**Uncharacterized protein (LOC100813977), Glycine max [I1LV24]**

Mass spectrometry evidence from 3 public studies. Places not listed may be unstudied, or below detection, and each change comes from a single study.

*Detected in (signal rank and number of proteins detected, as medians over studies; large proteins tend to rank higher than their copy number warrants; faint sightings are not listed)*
alternative protein food | no. 1300 of 4300 (1 study)
seed | no. 1900 of 3500 (1 study)
radicle | no. 2100 of 3100 (1 study)